**ENAP1, Trihelix transcription factor ENAP1, Arabidopsis thaliana**

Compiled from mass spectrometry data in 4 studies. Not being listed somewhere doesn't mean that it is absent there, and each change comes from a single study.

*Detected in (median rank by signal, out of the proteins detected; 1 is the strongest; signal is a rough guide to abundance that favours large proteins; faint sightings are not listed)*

  whole plant [rank 3800 of 10000 (1 study)]
  seedling [rank 3100 of 5800 (1 study)]

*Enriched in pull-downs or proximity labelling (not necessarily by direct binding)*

  VRN1-FLAG line #37 IP vs IP in wild type without the transgene [anti-FLAG immunoprecipitates from crosslinked nuclei of Arabidopsis thaliana seedlings]: 4-fold (n=2)
  histone H2B-TurboID pull-down vs nuclear TurboID-YFP control [biotin-labelled streptavidin pull-downs from transgenic Arabidopsis thaliana seedlings expressing nuclear TurboID-YFP]: 2.8-fold (n=3)